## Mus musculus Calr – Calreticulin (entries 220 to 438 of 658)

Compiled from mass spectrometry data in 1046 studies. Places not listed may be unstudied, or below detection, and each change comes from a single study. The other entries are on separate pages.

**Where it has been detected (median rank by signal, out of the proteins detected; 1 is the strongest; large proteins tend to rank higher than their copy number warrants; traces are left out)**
  embryonic cerebral cortex | rank 140 of 6200 (2 studies, 77 to 210)
  neuroblastoma tumor | rank 170 of 8200 (2 studies, 140 to 190)
  AML12 cells | rank 120 of 4100 (3 studies, 66 to 200)
  small cell lung cancer cells | rank 140 of 5700 (1 study)
  stomach | rank 170 of 7700 (3 studies, 72 to 210)
  Pfa1 embryonic fibroblasts | rank 84 of 1900 (1 study)
  forebrain | rank 130 of 4700 (2 studies, 12 to 260)
  iKras PDAC cells | rank 140 of 5100 (1 study)
  mixed forebrain culture | rank 110 of 3300 (1 study)
  CD8+ T cells | rank 160 of 6500 (15 studies, middle half 130 to 170)
  myeloid-derived suppressor cells | rank 37 of 340 (1 study)
  diaphragm | rank 160 of 6100 (1 study)
  J774A.1 cells (Mus musculus with Mycobacterium smegmatis) | rank 42 of 430 (1 study)
  thoracic aorta | rank 140 of 4400 (2 studies, 120 to 150)
  frontal cortex | rank 140 of 4200 (3 studies, 120 to 180)
  embryo | rank 150 of 5400 (2 studies, 120 to 180)
  astrocytes | rank 170 of 6800 (2 studies, 110 to 240)
  T-cell blasts | rank 140 of 4100 (1 study)
  kidney | rank 140 of 4600 (29 studies, middle half 120 to 190)
  olfactory bulb | rank 130 of 3600 (3 studies, 110 to 650)
  hippocampal CA pyramidal cell layer | rank 130 of 3800 (1 study)
  CGR8 cells | rank 170 of 6000 (1 study)
  bone marrow pro/pre-B cells | rank 140 of 4200 (1 study)
  marginal zone B cells | rank 160 of 4900 (1 study)
  splenic CD4+ T cells | rank 92 of 1700 (1 study)
  splenic marginal zone B cells | rank 160 of 4900 (1 study)
  pancreatic ductal adenocarcinoma xenograft (Homo sapiens with Mus musculus) | rank 120 of 2800 (1 study)
  4-cell embryo | rank 96 of 1700 (4 studies, 67 to 160)
  skin | rank 120 of 2600 (4 studies, 84 to 210)
  alveolar macrophages | rank 150 of 4000 (1 study)
  muscle satellite cells | rank 120 of 2700 (1 study)
  neural stem cells | rank 140 of 3600 (4 studies, 60 to 190)
  midbrain | rank 170 of 5100 (1 study)
  femur | rank 150 of 3700 (2 studies, 24 to 270)
  cortical cultures | rank 120 of 2700 (2 studies, 80 to 170)
  head | rank 180 of 5800 (1 study)
  mIMCD-3 cells | rank 170 of 5100 (2 studies, 74 to 270)
  kidney tubules | rank 190 of 6100 (2 studies, 84 to 300)
  primary neurons | rank 180 of 5000 (2 studies, 79 to 270)
  MH22a cells | rank 200 of 6300 (1 study)
  hippocampal neurons | rank 210 of 7300 (2 studies, 160 to 270)
  hippocampal graft (Homo sapiens with Mus musculus) | rank 220 of 7600 (1 study)
  Pfa1 cells | rank 160 of 4100 (1 study)
  superior mesenteric artery | rank 130 of 2400 (1 study)
  hepatocellular carcinoma tumor | rank 86 of 1100 (1 study)
  pancreatic cancer organoids | rank 190 of 5100 (1 study)
  tail tendon | rank 130 of 2300 (1 study)
  aorta | rank 140 of 2800 (6 studies, 110 to 200)
  adipose tissue | rank 220 of 6500 (1 study)
  cortex | rank 140 of 2500 (5 studies, 100 to 380)
  cochlea | rank 99 of 1300 (1 study)
  tendon | rank 130 of 2300 (3 studies, 110 to 980)
  paw skin | rank 230 of 6900 (2 studies, 200 to 270)
  forepaw | rank 160 of 3500 (1 study)
  lung tumor-derived cells | rank 120 of 1800 (1 study)
  sciatic nerve | rank 220 of 5500 (6 studies, 110 to 510)
  abscess interface (Mus musculus with Staphylococcus aureus) | rank 140 of 2200 (1 study)
  dentate gyrus granule cell layer | rank 180 of 3700 (1 study)
  back skin | rank 180 of 3600 (1 study)
  RIL-175 cells | rank 130 of 1900 (1 study)
  LLC cells | rank 220 of 5500 (1 study)
  immortalized macrophages | rank 180 of 3400 (2 studies, 66 to 290)
  spleen T cells | rank 180 of 3300 (1 study)
  aortic arch | rank 130 of 1700 (3 studies, 61 to 340)
  circle of Willis | rank 200 of 4000 (1 study)
  Hepa 1-6 cells | rank 250 of 6100 (2 studies, 140 to 360)
  retina | rank 180 of 3000 (16 studies, middle half 150 to 200)
  neural progenitor cells | rank 160 of 2400 (3 studies, 160 to 180)
  colon tuft cells | rank 96 of 830 (1 study)
  embryonic heart ventricle | rank 75 of 500 (1 study)
  mammary tumor cells | rank 180 of 2800 (2 studies, 39 to 320)
  TtT/GF cells | rank 150 of 2000 (1 study)
  brainstem | rank 240 of 5000 (2 studies, 93 to 390)
  rectus femoris muscle | rank 180 of 2700 (1 study)
  MC3T3 cells | rank 75 of 480 (1 study)
  induced regulatory T cells | rank 210 of 3800 (1 study)
  cerebellum | rank 200 of 3400 (13 studies, middle half 140 to 240)
  thalamus | rank 250 of 5200 (2 studies, 170 to 330)
  synovial fluid | rank 150 of 2000 (1 study)
  brain | rank 230 of 4400 (46 studies, middle half 150 to 330)
  hippocampus | rank 230 of 4000 (50 studies, middle half 140 to 300)
  cerebral cortex | rank 250 of 4400 (16 studies, middle half 200 to 320)
  blastocyst | rank 240 of 4200 (5 studies, 78 to 760)
  intestinal crypts | rank 230 of 3800 (2 studies, 91 to 370)
  lung endothelial cells | rank 110 of 900 (1 study)
  naive CD4+ T cells | rank 220 of 3500 (4 studies, 90 to 400)
  blood myeloid cells | rank 300 of 6000 (1 study)
  cecal submucosal edema | rank 180 of 2100 (1 study)
  striatum | rank 280 of 4700 (11 studies, middle half 220 to 430)
  gastruloids | rank 290 of 5000 (1 study)
  hypothalamus | rank 260 of 3900 (9 studies, middle half 230 to 270)
  reticulocytes | rank 190 of 2000 (1 study)
  suprachiasmatic nucleus | rank 170 of 1500 (1 study)
  muscle | rank 260 of 3500 (3 studies, 190 to 270)
  8-cell embryo | rank 200 of 1900 (4 studies, 96 to 380)
  middle cerebral artery | rank 160 of 1100 (1 study)
  oocytes and preimplantation embryos | rank 250 of 2600 (1 study)
  skeletal muscle endothelial cells | rank 140 of 810 (1 study)
  ventral tegmental area | rank 280 of 3200 (1 study)
  brown adipose tissue | rank 300 of 3800 (12 studies, middle half 240 to 350)
  muscle-tendon junction | rank 290 of 3400 (1 study)
  medial prefrontal cortex | rank 240 of 2400 (1 study)
  periodontal ligament | rank 110 of 500 (1 study)
  kidney abscess (Mus musculus with Staphylococcus aureus) | rank 230 of 2100 (1 study)
  skeletal muscle | rank 290 of 3000 (18 studies, middle half 180 to 410)
  flexor digitorum brevis muscle | rank 220 of 1700 (1 study)
  retinal progenitor cells | rank 360 of 4700 (1 study)
  rod photoreceptors | rank 170 of 1100 (1 study)
  corpus callosum | rank 380 of 5100 (2 studies, 360 to 400)
  morula | rank 260 of 2400 (4 studies, 200 to 570)
  motor cortex | rank 240 of 2100 (1 study)
  heart | rank 320 of 3400 (38 studies, middle half 270 to 440)
  spinal cord | rank 310 of 3300 (6 studies, 100 to 620)
  right ventricle | rank 380 of 4800 (4 studies, 350 to 790)
  bone marrow stromal cells | rank 160 of 800 (1 study)
  aortic root | rank 270 of 2400 (1 study)
  left ventricle | rank 380 of 4700 (6 studies, 320 to 810)
  left atrium | rank 400 of 5300 (2 studies, 280 to 530)
  heart endothelial cells | rank 160 of 820 (1 study)
  extensor digitorum longus muscle | rank 330 of 3400 (2 studies, 210 to 460)
  bronchoalveolar lavage fluid | rank 260 of 1900 (2 studies, 200 to 330)
  activated CD4+ T cells | rank 420 of 4600 (2 studies, 270 to 560)
  dendritic cells | rank 150 of 560 (1 study)
  saliva | rank 330 of 2700 (1 study)
  urine | rank 230 of 1300 (2 studies, 220 to 230)
  right atrium | rank 470 of 5500 (2 studies, 290 to 640)
  kidney cortex | rank 270 of 1700 (2 studies, 160 to 370)
  tear fluid | rank 240 of 1300 (2 studies, 140 to 330)
  soleus muscle | rank 390 of 3500 (8 studies, middle half 350 to 510)
  heart left ventricle | rank 360 of 2900 (7 studies, 76 to 520)
  quadriceps muscle | rank 410 of 3100 (3 studies, 140 to 610)
  humerus | rank 120 of 240 (1 study)
  carotid artery | rank 130 of 300 (1 study)
  cornea | rank 240 of 1000 (2 studies, 130 to 360)
  heart infarct border zone | rank 430 of 2900 (1 study)
  cone photoreceptors | rank 270 of 1100 (1 study)
  peripheral nerve | rank 440 of 2900 (1 study)
  triceps brachii muscle | rank 370 of 2000 (1 study)
  cerebrospinal fluid | rank 270 of 1100 (7 studies, 220 to 480)
  nucleus accumbens | rank 350 of 1700 (4 studies, 280 to 550)
  ventral mesencephalon | rank 330 of 1500 (1 study)
  hippocampal slice culture | rank 360 of 1800 (1 study)
  bone marrow myeloid cells | rank 150 of 300 (1 study)
  tibialis anterior muscle | rank 390 of 1900 (4 studies, 230 to 850)
  ascites | rank 350 of 1500 (2 studies, 330 to 360)
  gastrocnemius muscle | rank 470 of 2700 (7 studies, 340 to 740)
  medial forebrain bundle | rank 360 of 1500 (1 study)
  caudate putamen | rank 360 of 1500 (1 study)
  skeletal muscle fibers | rank 390 of 1700 (2 studies, 260 to 520)
  feces (microbial community with Mus musculus) | rank 170 of 310 (1 study)
  dentate gyrus | rank 620 of 3800 (2 studies, 340 to 890)
  cardiomyocytes | rank 450 of 1600 (4 studies, 170 to 610)
  brain interstitial fluid | rank 260 of 510 (1 study)
  PMJ2-R cells | rank 220 of 370 (1 study)
  cornea (Mus musculus with Homo sapiens) | rank 340 of 830 (1 study)
  amniotic fluid | rank 280 of 530 (1 study)
  small mesenteric artery | rank 400 of 1100 (1 study)
  blood plasma | rank 380 of 960 (7 studies, 130 to 710)
  intestinal crypt (Paneth cell-enriched) | rank 430 of 1000 (1 study)
  blood serum | rank 440 of 840 (3 studies, 180 to 720)
  lens fiber cells | rank 800 of 2300 (1 study)
  cardiac endothelial cells | rank 780 of 2100 (1 study)
  mammary xenograft tumor (Homo sapiens with Mus musculus) | rank 1800 of 8100 (1 study)
  cecal contents (microbial community with Mus musculus) | rank 990 of 1800 (1 study)

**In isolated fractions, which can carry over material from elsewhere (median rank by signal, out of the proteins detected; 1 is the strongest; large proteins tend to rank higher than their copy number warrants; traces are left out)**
  hepatic stellate cells, membranes | rank 5 of 3900 (1 study)
  hepatic stellate cells, cytosol | rank 6 of 3100 (1 study)
  bone marrow, membranes | rank 16 of 8500 (1 study)
  brain microvessels, microvascular fragments | rank 17 of 9100 (1 study)
  J774 macrophages, light membranes | rank 11 of 3100 (1 study)
  small intestinal epithelial cells, membranes | rank 16 of 6400 (1 study)
  mesothelial cells, membranes | rank 16 of 6000 (1 study)
  primary myoblasts, cytoplasm | rank 16 of 3800 (1 study)
  RAW264.7 cells, extracellular vesicles | rank 10 of 930 (1 study)
  embryonic fibroblasts, membranes | rank 22 of 3700 (1 study)
  brain, RNA-bound proteins (XRNAX) | rank 10 of 670 (1 study)
  splenic dendritic cells, intracellular compartment | rank 15 of 1500 (1 study)
  placenta, extracellular vesicles | rank 14 of 1200 (1 study)
  bone marrow-derived dendritic cells, phagosomes | rank 25 of 2300 (1 study)
  lung, extracellular vesicles | rank 27 of 2600 (1 study)
  adipocytes, extracellular vesicles | rank 27 of 1800 (1 study)
  primary hepatocytes, culture medium | rank 38 of 2900 (1 study)
  C2C12 cells, cytoplasm | rank 60 of 6900 (1 study)
  kidney, extracted fraction | rank 39 of 2300 (1 study)
  primary hepatocytes, insoluble fraction | rank 38 of 2200 (1 study)
  dental epithelium, cytoplasm | rank 23 of 790 (1 study)
  liver, cytoplasm | rank 73 of 6600 (1 study)
  fibroblasts, culture medium | rank 44 of 1900 (2 studies, 22 to 65)
  bone marrow-derived macrophages, culture medium | rank 35 of 1200 (1 study)
  pancreas, soluble fraction | rank 67 of 4000 (1 study)
  gonadal white adipocytes, culture medium | rank 90 of 6900 (1 study)
  bone marrow-derived macrophages, phagosomes | rank 51 of 2100 (1 study)
  brown adipocytes, mitochondria | rank 64 of 3200 (1 study)
  spleen macrophages, culture medium | rank 20 of 280 (1 study)
  8661 pancreatic cancer cells, culture medium | rank 63 of 2600 (1 study)
  retina, membranes | rank 85 of 4200 (1 study)
  brain, extracellular vesicles | rank 56 of 1700 (4 studies, 35 to 240)
  MC3T3-E1 osteoblasts, extracellular vesicles | rank 35 of 650 (1 study)
  MH-S cells, extracellular vesicles | rank 90 of 4300 (1 study)
  small intestinal epithelial cells, cytosol | rank 98 of 4900 (1 study)
  9091 pancreatic cancer cells, culture medium | rank 74 of 2700 (1 study)
  Renca cells, extracellular vesicles | rank 42 of 840 (1 study)
  retina outer nuclear layer, outer nuclear layer | rank 83 of 3200 (1 study)
  dental epithelium, nucleus | rank 66 of 2000 (1 study)
  bone marrow c-Kit+ cells, culture medium | rank 48 of 1000 (1 study)
  liver, post-nuclear supernatant | rank 92 of 3800 (1 study)
  3T3-J2 fibroblasts, culture medium | rank 52 of 1100 (1 study)
  retina photoreceptor segments, photoreceptor segments | rank 88 of 3000 (1 study)
  gastrocnemius muscle, soluble fraction | rank 110 of 4300 (1 study)
  embryonic fibroblasts, culture medium | rank 84 of 2300 (2 studies, 45 to 120)
  embryonic stem cells, cytosol | rank 110 of 3300 (1 study)
  induced regulatory T cells, cell surface | rank 98 of 2400 (1 study)
  cortical neuron soma, soma | rank 160 of 5800 (1 study)
  lung, soluble fraction | rank 93 of 1900 (1 study)
  E0771 LM2 cells, plasma membrane | rank 130 of 3300 (1 study)
  mesothelial cells, cytosol | rank 150 of 4200 (1 study)
  inferior colliculus, synaptosome-enriched P2 fraction | rank 160 of 4700 (1 study)
  cortical cultures, culture medium | rank 130 of 2500 (1 study)
  cerebral cortex, synaptosomes | rank 210 of 6400 (2 studies, 92 to 320)
  liver, mitochondria | rank 110 of 1800 (8 studies, middle half 66 to 150)